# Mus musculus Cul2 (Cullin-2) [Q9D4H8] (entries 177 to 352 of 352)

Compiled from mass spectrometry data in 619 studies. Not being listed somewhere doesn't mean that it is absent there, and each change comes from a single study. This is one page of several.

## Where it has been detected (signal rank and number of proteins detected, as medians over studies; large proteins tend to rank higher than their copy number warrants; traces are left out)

  spinal cord: rank 1700 of 3400 (4 studies, 930 to 2000)
  mIMCD-3 cells: rank 2000 of 5100 (2 studies, 1800 to 2300)
  γδT17 cells: rank 2200 of 6100 (1 study)
  RAW264.7 cells: rank 2100 of 5300 (3 studies, 1600 to 3500)
  skin fibroblasts: rank 2100 of 5400 (1 study)
  spleen B cells: rank 2200 of 5900 (2 studies, 2200 to 2300)
  pre-B cells: rank 1600 of 3100 (1 study)
  paw skin: rank 2400 of 6900 (2 studies, 2200 to 2700)
  cortical cultures (Mus musculus with Human alphaherpesvirus 1): rank 1900 of 4100 (1 study)
  microglia: rank 2300 of 6100 (8 studies, middle half 2100 to 3000)
  ovary: rank 2500 of 6900 (2 studies, 1800 to 3100)
  Hoxb8 progenitor cells: rank 2100 of 4800 (1 study)
  hematopoietic progenitor cells: rank 2400 of 6600 (1 study)
  colon epithelium (Mus musculus with Citrobacter rodentium): rank 2400 of 6300 (1 study)
  adipose tissue: rank 2400 of 6500 (1 study)
  natural killer cells: rank 2100 of 4600 (2 studies, 2000 to 2100)
  bEnd.3 cells: rank 2200 of 5300 (2 studies, 2000 to 2500)
  pancreatic cancer cells: rank 2600 of 7100 (1 study)
  muscle stem cells: rank 2400 of 5900 (2 studies, 2300 to 2400)
  cancer-associated fibroblasts: rank 2300 of 5500 (1 study)
  liver endothelial cells: rank 2000 of 4100 (1 study)
  1-cell embryo: rank 1600 of 2500 (1 study)
  naive CD8+ T cells: rank 2200 of 4700 (2 studies, 1900 to 2400)
  activated T cells: rank 1500 of 2300 (1 study)
  submandibular gland: rank 2000 of 3900 (1 study)
  cortical cultures: rank 2100 of 4200 (1 study)
  intestinal organoids: rank 2300 of 5300 (2 studies, 2200 to 2400)
  cortical GFP-negative cells: rank 1800 of 3200 (1 study)
  preMegE bone marrow progenitors: rank 2100 of 4200 (1 study)
  pancreas: rank 2700 of 7400 (2 studies, 2700 to 2800)
  MEF cells: rank 2300 of 5100 (1 study)
  forepaw: rank 1900 of 3500 (1 study)
  colon: rank 2100 of 4400 (8 studies, middle half 1900 to 2500)
  epididymal white adipose tissue: rank 2500 of 6200 (3 studies, 1900 to 3500)
  frontal cortex: rank 2400 of 5400 (2 studies, 1900 to 2900)
  stomach: rank 2900 of 7700 (3 studies, 1900 to 3600)
  glomerular endothelial cells: rank 2100 of 4000 (1 study)
  primary myoblasts: rank 2300 of 5000 (2 studies, 1900 to 2800)
  KPK cells: rank 2000 of 3700 (1 study)
  induced regulatory T cells: rank 2100 of 3800 (1 study)
  NCU10K cells: rank 2000 of 3600 (1 study)
  bone marrow-derived dendritic cells (Mus musculus with Murine coronavirus): rank 1700 of 2600 (1 study)
  pancreatic islets: rank 2800 of 7200 (4 studies, 2200 to 3300)
  medial prefrontal cortex: rank 1700 of 2400 (1 study)
  retina: rank 2500 of 5400 (6 studies, 790 to 3000)
  CGR8 cells: rank 2600 of 6000 (1 study)
  glomerulus: rank 2200 of 4200 (3 studies, 1800 to 2500)
  macrophages: rank 2500 of 5500 (2 studies, 1800 to 3300)
  Hoxb8-derived neutrophils: rank 2100 of 3900 (1 study)
  aorta: rank 2300 of 4400 (3 studies, 1300 to 3000)
  osteoclasts: rank 2000 of 3400 (1 study)
  subcutaneous white adipose tissue: rank 2700 of 6100 (3 studies, 2400 to 3600)
  lung: rank 2700 of 6300 (14 studies, middle half 1900 to 3200)
  sublingual gland: rank 2200 of 3900 (1 study)
  jejunum: rank 3100 of 7600 (2 studies, 2500 to 3700)
  primary hepatocytes: rank 2500 of 4900 (2 studies, 2000 to 3000)
  pancreatic cancer organoids: rank 2500 of 5100 (1 study)
  back skin: rank 2100 of 3600 (1 study)
  blood myeloid cells: rank 2800 of 6000 (1 study)
  mesangial cells: rank 2100 of 3500 (1 study)
  preCFU-E bone marrow progenitors: rank 2400 of 4400 (1 study)
  BMA3.1A7 cells: rank 2700 of 5500 (1 study)
  tendon: rank 2200 of 3600 (1 study)
  lung neutrophils: rank 2300 of 4000 (2 studies, 2300 to 2400)
  spleen T cells: rank 2200 of 3300 (1 study)
  reprogrammed hepatocytes: rank 2300 of 3800 (1 study)
  peritoneal macrophages: rank 3100 of 6800 (1 study)
  calvarial osteoblasts: rank 2600 of 4800 (1 study)
  gonadal white adipocytes: rank 3300 of 7600 (1 study)
  bone marrow monocytes: rank 2500 of 4100 (1 study)
  Y1 cells: rank 2300 of 3400 (1 study)
  Pfa1 cells: rank 2500 of 4100 (1 study)
  brain endothelial cells: rank 2900 of 5500 (3 studies, 2900 to 3200)
  Paneth cells: rank 2700 of 4600 (1 study)
  dentate gyrus: rank 2800 of 4700 (1 study)
  marginal zone B cells: rank 2800 of 4900 (1 study)
  splenic marginal zone B cells: rank 2800 of 4900 (1 study)
  hippocampal graft (Homo sapiens with Mus musculus): rank 3600 of 7600 (1 study)
  C2C12 myotubes: rank 2500 of 3800 (3 studies, 1500 to 3100)
  GT1-7 cells: rank 2500 of 3700 (1 study)
  alveolar macrophages: rank 2600 of 4000 (1 study)
  splenic red pulp macrophages: rank 3400 of 6400 (1 study)
  Paneth cells (Mus musculus with Salmonella enterica): rank 2900 of 4600 (1 study)
  astrocytes: rank 3500 of 6800 (2 studies, 3400 to 3700)
  intestine: rank 3800 of 7600 (3 studies, 1500 to 4200)
  pancreatic epithelial cells: rank 3200 of 5400 (1 study)
  nucleus pulposus: rank 2800 of 4300 (1 study)
  intestinal epithelial cells: rank 3800 of 7300 (1 study)
  J774A.1 cells: rank 3800 of 5900 (1 study)
  mast cells: rank 4000 of 6600 (1 study)

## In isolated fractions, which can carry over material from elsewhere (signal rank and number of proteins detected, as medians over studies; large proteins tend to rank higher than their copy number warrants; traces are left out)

  brain endothelial cells, extracellular vesicles: rank 94 of 4900 (1 study)
  blood plasma, extracellular vesicles: rank 230 of 1500 (1 study)
  gastrocnemius muscle, soluble fraction: rank 480 of 4300 (1 study)
  cerebral cortex, synaptoneurosomes: rank 770 of 8600 (1 study)
  primary myoblasts, cytoplasm: rank 630 of 3800 (1 study)
  early differentiated embryonic stem cells, chromatin: rank 880 of 4200 (1 study)
  epiblast stem cells, chromatin: rank 870 of 4000 (1 study)
  MH-S cells, extracellular vesicles: rank 960 of 4300 (1 study)
  hippocampus, cytosol: rank 1300 of 7800 (1 study)
  C2C12 cells, cytoplasm: rank 1300 of 6900 (1 study)
  mesothelial cells, cytosol: rank 990 of 4200 (1 study)
  liver, post-nuclear supernatant: rank 950 of 3800 (1 study)
  cortical neuron neurites, neurites: rank 1100 of 4500 (1 study)
  brain, synaptoneurosomes: rank 1000 of 4300 (1 study)
  spinal cord, insoluble fraction: rank 980 of 3800 (1 study)
  embryonic stem cells, chromatin: rank 940 of 3500 (3 studies, 770 to 1700)
  brain, extracellular vesicles: rank 970 of 3700 (1 study)
  cerebral cortex, cytosol: rank 1500 of 8200 (1 study)
  lung, extracellular vesicles: rank 980 of 3600 (1 study)
  heart left ventricle, soluble fraction: rank 1000 of 3800 (1 study)
  embryonic stem cells, nucleus: rank 1100 of 4200 (1 study)
  liver, cytoplasm: rank 1400 of 6600 (1 study)
  bone marrow, cytoplasm: rank 1500 of 7300 (1 study)
  cerebral cortex, synaptosomes: rank 1500 of 6400 (2 studies, 950 to 2000)
  hippocampus, synaptosomes: rank 1600 of 6400 (2 studies, 890 to 2200)
  stem cells, chromatin: rank 1400 of 4600 (1 study)
  cortical neuron soma, soma: rank 1600 of 5800 (1 study)
  striatum, synaptosomes: rank 1900 of 7800 (1 study)
  bone marrow, membranes: rank 2100 of 8900 (1 study)
  brain microvessels, microvascular fragments: rank 2700 of 9100 (1 study)

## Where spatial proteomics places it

  cytoplasm (UniProt gives nucleus): liver

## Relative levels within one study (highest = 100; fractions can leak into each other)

  brain 100, liver 76, kidney 52
  thymus 100, spleen 54, lung 17
  brain 100, liver 81, kidney 55
  brain 100, stomach 39, lung 38, skeletal muscle 38, down to liver 26
  dorsal spinal cord 100, dorsal root ganglion 82, sciatic nerve 73, paw skin 45
  fractions of neural stem cells: cytosol 100, whole 56, nucleus 31
  fractions of 4T1 cells: large extracellular vesicles 100, small extracellular vesicles 89, 2800 g pellet 74, blebbisomes 61, down to motile vesicles 29

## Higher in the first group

  trametinib plus nintedanib (3 days) vs untreated [secreted proteins in concentrated culture supernatant of mouse 9091 pancreatic cancer cells]: 1.9× (n=3)
  trametinib plus nintedanib (7 days) vs untreated [secreted proteins in concentrated culture supernatant of mouse 9091 pancreatic cancer cells]: 1.7× (n=3)
  LPS + IL-4 stimulation vs naive [primary B cells from mouse lymph nodes, activated in culture]: 2× (n=3)
  activated vs naive [primary B cells from mouse lymph nodes]: 1.7× (n=3)
  TLR9 ligand added vs none, in wild-type B cells stimulated with anti-IgM and anti-CD40 [splenic CD23+ B cells from mice, purified and stimulated in vitro]: 1.4× (n=4)
  TLR9 ligand added vs none, in Rock1 knockout B cells stimulated with anti-IgM and anti-CD40 [splenic CD23+ B cells from mice, purified and stimulated in vitro]: 1.4× (n=4)
  anti-CD40 + IL-4 (40 h) vs naive [B cells purified from lymph nodes of adult C57BL/6 mice]: 1.9× (n=3)
  anti-IgM (40 h) vs naive [B cells purified from lymph nodes of adult C57BL/6 mice]: 2.4× (n=3)
  anti-IgM + anti-CD40 (40 h) vs naive [B cells purified from lymph nodes of adult C57BL/6 mice]: 2.7× (n=3)
  anti-IgM + anti-CD40 + IL-4 (40 h) vs naive [B cells purified from lymph nodes of adult C57BL/6 mice]: 2.7× (n=3)
  anti-IgM + IL-4 (40 h) vs naive [B cells purified from lymph nodes of adult C57BL/6 mice]: 2.3× (n=3)
  CD3/CD28 stimulation for 48 h vs not stimulated, Foxk1 knockout [CD8+ T cells from wild-type mice]: 2× (n=4)
  Citrobacter rodentium infection (14 days) vs uninfected, in Dhps floxed mice [isolated colonic epithelial cells of mice]: quantified only in floxed infected (n=4)
  ZNG1 mutant vs wild type, both with Beng50 [cultured mouse cells with mutant ZNG1 vs cultured mouse cells with wild-type ZNG1]: 1.5× (n=4)
  day 3 vs day 0 of reprogramming, wild-type [mouse embryonic fibroblasts and early iPSC colonies during reprogramming with Yamanaka factors]: 1.5× (n=3)
  day 3 vs day 0 of reprogramming, CYLD-deficient [mouse embryonic fibroblasts and early iPSC colonies during reprogramming with Yamanaka factors]: 1.5× (n=3)
  Ndufs4 knockout vs non-targeting control [allograft tumors of mouse melanoma cells grown in C57BL/6 mice]: 1.5× (n=4)
  valinomycin vs vehicle [mouse NIH-3T3 fibroblasts]: quantified only in Valinomycin (n=3)

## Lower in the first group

  rapamycin vs no rapamycin, both with anti-IgM + anti-CD40 + IL-4 [primary B cells from mouse lymph nodes, activated in culture]: 1.7× (n=3)
  midostaurin (100 nM, 24 h) vs untreated [subcellular fractions of mouse Ba/F3 cells expressing FLT3-ITD in the juxtamembrane domain]: 1.8× (n=3)
  DSS colitis day 80 vs healthy [decellularized extracellular matrix of colon from mice]: 2.5× (n=5)
  72 h of epiblast-like cell induction vs untreated [mouse embryonic stem cells (E14TG2a) differentiated towards epiblast-like cells]: 1.5× (n=4)
  LPS (6 h) vs untreated [immortalized mouse macrophages (wild type)]: 2.6× (n=3)
  LPS (24 h) vs untreated [immortalized mouse macrophages (wild type)]: 2.2× (n=3)
  LPS (6 h) vs untreated, in MARCKS knockout cells [immortalized mouse macrophages with CRISPR MARCKS knockout]: 3.2× (n=3)
  LPS (24 h) vs untreated, in MARCKS knockout cells [immortalized mouse macrophages with CRISPR MARCKS knockout]: 2.9× (n=3)
  wild-type Citrobacter rodentium infection vs uninfected [intestinal epithelial cells isolated from the colon of mice]: 1.3× (n=2)
  Bothrops jararaca venom (3 h) vs saline [lung of mice]: 1.8× (n=6)
  day 21 vs day 7 of osteogenic differentiation [matrix vesicles isolated from extracellular matrix of MC3T3-E1 mouse osteoblast cultures]: 1.5× (n=3)

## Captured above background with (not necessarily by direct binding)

  anti-Gαo immunoprecipitate (GDP-treated lysate) vs control IgG immunoprecipitate [immunoprecipitates from adult mouse brain lysates]: 8.9× (n=3)
  CD5-OST pull-down vs wild-type control pull-down, anti-CD3 and anti-CD4 stimulation for 30 s [Strep-Tactin pull-downs from short-term expanded primary CD4+ T cells of mice]: quantified only in CD5 30 s (n=3)
  CD5-OST pull-down vs wild-type control pull-down, anti-CD3 and anti-CD4 stimulation for 120 s [Strep-Tactin pull-downs from short-term expanded primary CD4+ T cells of mice]: quantified only in CD5 120 s (n=3)
  CD5-OST pull-down vs wild-type control pull-down, pervanadate for 300 s [Strep-Tactin pull-downs from short-term expanded primary CD4+ T cells of mice]: quantified only in CD5 pervanadate (n=3)
  FLAG-Eif4a2 PTC pull-down vs empty FLAG vector [anti-FLAG pull-downs from Eif4a2-knockout mouse embryonic stem cells]: 3.3× (n=3)
  Anxa1-Cre APEX2 pull-down vs Cre-negative control, Lrrk2 G2019S vehicle [streptavidin pull-downs of APEX2-biotinylated proteins from the striatum of adult mice with Anxa1-Cre-targeted dopamine axons]: 7.4× (n=3)

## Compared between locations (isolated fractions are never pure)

  MoVes vs small EVs [extracellular vesicles from mouse 4T1 breast cancer cells]: 2.1× lower (n=3)
  MoVes vs large EVs [extracellular vesicles from mouse 4T1 breast cancer cells]: 3.2× lower (n=3)
  brain capillary fraction vs whole brain lysate [Mus musculus]: 3.5× lower (n=4)
  isolated brain endothelial cells vs full brain tissue [Mus musculus]: 2.4× lower (n=4)
  kidney vs brain [Mus musculus]: 2× lower (n=2)
  kidney vs brain [Mus musculus]: 1.8× lower (n=2)
  kidney vs liver, ZT7 [Mus musculus nuclear extract]: 1.6× lower (n=3)
  left atrium vs left ventricle [heart tissue of mice]: 1.6× higher (n=3)
  liver vs brain [Mus musculus]: 1.3× lower (n=2)
  nucleus vs whole cell input [mouse neural stem cells]: 1.8× lower (n=4)
  nucleus vs cytosol [mouse neural stem cells]: 3.3× lower (n=4)
  TIS vs parental cell lysate [Mus musculus T-cell blasts]: 6.2× lower (n=3)
  exosomes vs parental cell lysate [Mus musculus T-cell blasts]: 1.5× lower (n=3)